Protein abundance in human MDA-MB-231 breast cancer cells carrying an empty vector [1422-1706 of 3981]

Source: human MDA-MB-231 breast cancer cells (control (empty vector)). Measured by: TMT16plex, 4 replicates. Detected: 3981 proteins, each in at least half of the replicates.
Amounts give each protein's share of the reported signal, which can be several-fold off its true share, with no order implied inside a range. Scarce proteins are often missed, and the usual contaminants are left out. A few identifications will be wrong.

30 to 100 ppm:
gene	protein name
ABCF3	ATP-binding cassette sub-family F member 3
ABHD10	Palmitoyl-protein thioesterase ABHD10, mitochondrial
ABHD14B	Putative protein-lysine deacylase ABHD14B
ABR	Active breakpoint cluster region-related protein
ADPRS	ADP-ribosylhydrolase ARH3
ADRM1	Proteasomal ubiquitin receptor ADRM1
AKAP8	A-kinase anchor protein 8
AKR7A2	Aflatoxin B1 aldehyde reductase member 2
ALDH16A1	Aldehyde dehydrogenase family 16 member A1
ALDOC	Fructose-bisphosphate aldolase C
ANAPC7	Anaphase-promoting complex subunit 7
AQR	RNA helicase aquarius
ARHGAP17	Rho GTPase-activating protein 17
ARHGAP29	Rho GTPase-activating protein 29
ARL1	ADP-ribosylation factor-like protein 1
ARPC5	Actin-related protein 2/3 complex subunit 5
ARPC5L	Actin-related protein 2/3 complex subunit 5-like protein
ATAD2	ATPase family AAA domain-containing protein 2
ATAD3A	ATPase family AAA domain-containing protein 3A
ATP1B1	Sodium/potassium-transporting ATPase subunit beta-1
ATP5IF1	ATPase inhibitor, mitochondrial
ATP5MG	ATP synthase F(0) complex subunit g, mitochondrial
ATP5PF	ATP synthase peripheral stalk subunit F6, mitochondrial
BCAT1	Branched-chain-amino-acid aminotransferase, cytosolic
BID	BH3-interacting domain death agonist
BMS1	Ribosome biogenesis protein BMS1 homolog
BROX	BRO1 domain-containing protein BROX
BSG	Basigin
BYSL	Bystin
CBFB	Core-binding factor subunit beta
CBX5	Chromobox protein homolog 5
CCN2	CCN family member 2
CDC20	Cell division cycle protein 20 homolog
CDC27	Cell division cycle protein 27 homolog
CDK2	Cyclin-dependent kinase 2
CEBPZ	CCAAT/enhancer-binding protein zeta
CIAO1	Probable cytosolic iron-sulfur protein assembly protein CIAO1
CNP	2',3'-cyclic-nucleotide 3'-phosphodiesterase
COLGALT1	Procollagen galactosyltransferase 1
COPG2	Coatomer subunit gamma-2
COPS8	COP9 signalosome complex subunit 8
COPZ1	Coatomer subunit zeta-1
CPOX	Oxygen-dependent coproporphyrinogen-III oxidase, mitochondrial
CPSF3	Cleavage and polyadenylation specificity factor subunit 3
CSTF2	Cleavage stimulation factor subunit 2
CTH	Cystathionine gamma-lyase
CWC15	Spliceosome-associated protein CWC15 homolog
CWC27	Spliceosome-associated protein CWC27 homolog
CYC1	Cytochrome c1, heme protein, mitochondrial
DCAF13	DDB1- and CUL4-associated factor 13
DCK	Deoxycytidine kinase
DCTN3	Dynactin subunit 3
DCUN1D5	DCN1-like protein 5
DDX10	Probable ATP-dependent RNA helicase DDX10
DDX50	ATP-dependent RNA helicase DDX50
DENR	Density-regulated protein
DHPS	Deoxyhypusine synthase
DHX16	Pre-mRNA-splicing factor ATP-dependent RNA helicase DHX16
DIABLO	Diablo IAP-binding mitochondrial protein
DNAJC10	DnaJ homolog subfamily C member 10
DNAJC13	DnaJ homolog subfamily C member 13
DNAJC3	DnaJ homolog subfamily C member 3
DNPEP	Aspartyl aminopeptidase
DR1	Protein Dr1
DUSP12	Dual specificity protein phosphatase 12
ECH1	Delta(3,5)-Delta(2,4)-dienoyl-CoA isomerase, mitochondrial
EDC3	Enhancer of mRNA-decapping protein 3
EDF1	Endothelial differentiation-related factor 1
EIF2AK2	Interferon-induced, double-stranded RNA-activated protein kinase
EIF2B2	Translation initiation factor eIF2B subunit beta
EIF2B3	Translation initiation factor eIF2B subunit gamma
EIF2B4	Translation initiation factor eIF2B subunit delta
EPHX1	Epoxide hydrolase 1
ERCC2	General transcription and DNA repair factor IIH helicase subunit XPD
EXOSC10	Exosome complex component 10
EXOSC3	Exosome complex component RRP40
EXOSC5	Exosome complex component RRP46
FADS2	Acyl-CoA 6-desaturase
FAH	Fumarylacetoacetase
FAM120A	Constitutive coactivator of PPAR-gamma-like protein 1
FAM136A	Protein FAM136A
FAM3C	Protein FAM3C
GLMN	Glomulin
GLTP	Glycolipid transfer protein
GMPR2	GMP reductase 2
GNB2	Guanine nucleotide-binding protein G(I)/G(S)/G(T) subunit beta-2
GOLGA4	Golgin subfamily A member 4
GORASP2	Golgi reassembly-stacking protein 2
GPAT3	Glycerol-3-phosphate acyltransferase 3
GPX1	Glutathione peroxidase 1
GRN	Progranulin
GSN	Gelsolin
GSTK1	Glutathione S-transferase kappa 1
GTF2F1	General transcription factor IIF subunit 1
GTF2F2	General transcription factor IIF subunit 2
GYG1	Glycogenin-1
H1-4	Histone H1.4
HEBP1	Heme-binding protein 1
HEXIM1	Protein HEXIM1
HLA-A	HLA class I histocompatibility antigen, A alpha chain
HTATSF1	17S U2 SnRNP complex component HTATSF1
HYPK	Huntingtin-interacting protein K
IDE	Insulin-degrading enzyme
IDH3B	Isocitrate dehydrogenase [NAD] subunit beta, mitochondrial
IDI1	Isopentenyl-diphosphate Delta-isomerase 1
IFI16	Gamma-interferon-inducible protein 16
IFIT1	Antiviral innate immune response effector IFIT1
IK	Protein Red
IMPA1	Inositol monophosphatase 1
INF2	Inverted formin-2
IRGQ	Immunity-related GTPase family Q protein
ITCH	E3 ubiquitin-protein ligase Itchy homolog
KIF15	Kinesin-like protein KIF15
KIF2C	Kinesin-like protein KIF2C
KIF4A	Chromosome-associated kinesin KIF4A
KPNA1	Importin subunit alpha-5
KPNA6	Importin subunit alpha-7
LAMP1	Lysosome-associated membrane glycoprotein 1
LARP4	La-related protein 4
LETM1	Mitochondrial proton/calcium exchanger protein
LMO7	LIM domain only protein 7
LSG1	Large subunit GTPase 1 homolog
LYPLA2	Acyl-protein thioesterase 2
LZTFL1	Leucine zipper transcription factor-like protein 1
MAD2L1	Mitotic spindle assembly checkpoint protein MAD2A
MAK16	Protein MAK16 homolog
MAP2K2	Dual specificity mitogen-activated protein kinase kinase 2
MARCKS	Myristoylated alanine-rich C-kinase substrate
MARCKSL1	MARCKS-related protein
MBNL1	Muscleblind-like protein 1
MGLL	Monoglyceride lipase
MIX23	Protein MIX23
MKRN2	E3 ubiquitin-protein ligase makorin-2
MRPL39	Large ribosomal subunit protein mL39
MRPL44	Large ribosomal subunit protein mL44
MT-CO2	Cytochrome c oxidase subunit 2
MTDH	Protein LYRIC
MTHFD1L	Monofunctional C1-tetrahydrofolate synthase, mitochondrial
MTPAP	Poly(A) RNA polymerase, mitochondrial
NAA10	N-alpha-acetyltransferase 10
NAA25	N-alpha-acetyltransferase 25, NatB auxiliary subunit
NAGK	N-acetyl-D-glucosamine kinase
NCOA5	Nuclear receptor coactivator 5
NDUFA4	Cytochrome c oxidase subunit NDUFA4
NDUFAB1	Acyl carrier protein, mitochondrial
NDUFAF2	NADH dehydrogenase [ubiquinone] 1 alpha subcomplex assembly factor 2
NDUFS1	NADH-ubiquinone oxidoreductase 75 kDa subunit, mitochondrial
NEDD4L	E3 ubiquitin-protein ligase NEDD4-like
NELFB	Negative elongation factor B
NHLRC2	NHL repeat-containing protein 2
NHP2	H/ACA ribonucleoprotein complex subunit 2
NIFK	MKI67 FHA domain-interacting nucleolar phosphoprotein
NIT2	Omega-amidase NIT2
NNMT	Nicotinamide N-methyltransferase
NOL6	Nucleolar protein 6
NT5DC1	5'-nucleotidase domain-containing protein 1
NUCB2	Nucleobindin-2
NUP62	Nuclear pore glycoprotein p62
NUP85	Nuclear pore complex protein Nup85
PABPN1	Polyadenylate-binding protein 2
PACSIN2	Protein kinase C and casein kinase substrate in neurons protein 2
PALLD	Palladin
PATL1	Protein PAT1 homolog 1
PBK	Lymphokine-activated killer T-cell-originated protein kinase
PDE12	2',5'-phosphodiesterase 12
PDHA1	Pyruvate dehydrogenase E1 component subunit alpha, somatic form, mitochondrial
PDS5B	Sister chromatid cohesion protein PDS5 homolog B
PFDN4	Prefoldin subunit 4
PFKL	ATP-dependent 6-phosphofructokinase, liver type
PHC2	Polyhomeotic-like protein 2
PLAU	Urokinase-type plasminogen activator
PLOD3	Multifunctional procollagen lysine hydroxylase and glycosyltransferase LH3
PMPCA	Mitochondrial-processing peptidase subunit alpha
PMPCB	Mitochondrial-processing peptidase subunit beta
POLD1	DNA polymerase delta catalytic subunit
POLR1A	DNA-directed RNA polymerase I subunit RPA1
POLR1C	DNA-directed RNA polymerases I and III subunit RPAC1
POLR2H	DNA-directed RNA polymerases I, II, and III subunit RPABC3
POLR2L	DNA-directed RNA polymerases I, II, and III subunit RPABC5
PPIE	Peptidyl-prolyl cis-trans isomerase E
PPM1F	Protein phosphatase 1F
PPP1CA	Serine/threonine-protein phosphatase PP1-alpha catalytic subunit
PPP1R14B	Protein phosphatase 1 regulatory subunit 14B
PPP1R2	Protein phosphatase inhibitor 2
PPP1R7	Protein phosphatase 1 regulatory subunit 7
PPP2CA	Serine/threonine-protein phosphatase 2A catalytic subunit alpha isoform
PPP2R1B	Serine/threonine-protein phosphatase 2A 65 kDa regulatory subunit A beta isoform
PPP2R5D	Serine/threonine-protein phosphatase 2A 56 kDa regulatory subunit delta isoform
PPWD1	Peptidylprolyl isomerase domain and WD repeat-containing protein 1
PRKCI	Protein kinase C iota type
PRPSAP1	Phosphoribosyl pyrophosphate synthase-associated protein 1
PRPSAP2	Phosphoribosyl pyrophosphate synthase-associated protein 2
PRRC1	Protein PRRC1
PSME4	Proteasome activator complex subunit 4
PTCD3	Small ribosomal subunit protein mS39
PTRHD1	Putative peptidyl-tRNA hydrolase PTRHD1
PYCR3	Pyrroline-5-carboxylate reductase 3
QNG1	Queuosine 5'-phosphate N-glycosylase/hydrolase
QRICH1	Transcriptional regulator QRICH1
RAB21	Ras-related protein Rab-21
RAB3GAP1	Rab3 GTPase-activating protein catalytic subunit
RAB3GAP2	Rab3 GTPase-activating protein non-catalytic subunit
RAB5A	Ras-related protein Rab-5A
RAB5C	Ras-related protein Rab-5C
RANBP3	Ran-binding protein 3
RAPH1	Ras-associated and pleckstrin homology domains-containing protein 1
RBM12B	RNA-binding protein 12B
RBM17	Splicing factor 45
RBM22	Pre-mRNA-splicing factor RBM22
RBM26	RNA-binding protein 26
RBM27	RNA-binding protein 27
RCOR1	REST corepressor 1
RDH11	Retinol dehydrogenase 11
RFC3	Replication factor C subunit 3
RHEB	GTP-binding protein Rheb
RIOX2	Ribosomal oxygenase 2
RNF20	E3 ubiquitin-protein ligase BRE1A
RNMT	mRNA cap guanine-N(7) methyltransferase
RPL26	Large ribosomal subunit protein uL24
RRP1	Ribosomal RNA processing protein 1 homolog A
RUFY1	RUN and FYVE domain-containing protein 1
SAP18	Histone deacetylase complex subunit SAP18
SAP30BP	SAP30-binding protein
SCLY	Selenocysteine lyase
SCP2	Sterol carrier protein 2
SEC61A1	Protein transport protein Sec61 subunit alpha isoform 1
SEPHS1	Selenide, water dikinase 1
SEPTIN11	Septin-11
SH3BGRL3	SH3 domain-binding glutamic acid-rich-like protein 3
SH3GLB1	Endophilin-B1
SIN3A	Paired amphipathic helix protein Sin3a
SLC16A3	Monocarboxylate transporter 4
SLC25A6	ADP/ATP translocase 3
SLC2A1	Solute carrier family 2, facilitated glucose transporter member 1
SLK	STE20-like serine/threonine-protein kinase
SMARCA4	SWI/SNF-related matrix-associated actin-dependent regulator of chromatin subfamily A member 4
SMARCC2	SWI/SNF complex subunit SMARCC2
SNRPB2	U2 small nuclear ribonucleoprotein B''
SNX3	Sorting nexin-3
SPATS2L	SPATS2-like protein
SSR3	Translocon-associated protein subunit gamma
STT3A	Dolichyl-diphosphooligosaccharide--protein glycosyltransferase subunit STT3A
SUCLA2	Succinate--CoA ligase [ADP-forming] subunit beta, mitochondrial
SUMF2	Inactive C-alpha-formylglycine-generating enzyme 2
SUMO1	Small ubiquitin-related modifier 1
TBCE	Tubulin-specific chaperone E
THYN1	Thymocyte nuclear protein 1
TIMM13	Mitochondrial import inner membrane translocase subunit Tim13
TIMM9	Mitochondrial import inner membrane translocase subunit Tim9
TM9SF3	Transmembrane 9 superfamily member 3
TMA16	Translation machinery-associated protein 16
TMA7	Translation machinery-associated protein 7
TMED2	Transmembrane emp24 domain-containing protein 2
TMX1	Thioredoxin-related transmembrane protein 1
TMX3	Protein disulfide-isomerase TMX3
TOR1AIP1	Torsin-1A-interacting protein 1
TRIP13	Pachytene checkpoint protein 2 homolog
TRMT10C	tRNA methyltransferase 10 homolog C
TRMT112	Multifunctional methyltransferase subunit TRM112-like protein
TRMT6	tRNA (adenine(58)-N(1))-methyltransferase non-catalytic subunit TRM6
TTC1	Tetratricopeptide repeat protein 1
TUBG1	Tubulin gamma-1 chain
TYMS	Thymidylate synthase
UBA52	Ubiquitin-ribosomal protein eL40 fusion protein
UBAP2	Ubiquitin-associated protein 2
UBE2C	Ubiquitin-conjugating enzyme E2 C
UBE3C	Ubiquitin-protein ligase E3C
UFC1	Ubiquitin-fold modifier-conjugating enzyme 1
UFM1	Ubiquitin-fold modifier 1
UHRF1	E3 ubiquitin-protein ligase UHRF1
UQCRB	Cytochrome b-c1 complex subunit 7
UTP14A	U3 small nucleolar RNA-associated protein 14 homolog A
UTRN	Utrophin
VIRMA	Protein virilizer homolog
VPS26A	Vacuolar protein sorting-associated protein 26A
VPS4A	Vacuolar protein sorting-associated protein 4A
VTA1	Vacuolar protein sorting-associated protein VTA1 homolog
WAPL	Wings apart-like protein homolog
XAB2	Pre-mRNA-splicing factor SYF1
YAP1	Transcriptional coactivator YAP1
YBX1	Y-box-binding protein 1
YKT6	Synaptobrevin homolog YKT6
ZMPSTE24	CAAX prenyl protease 1 homolog
ZRANB2	Zinc finger Ran-binding domain-containing protein 2
ZW10	Centromere/kinetochore protein zw10 homolog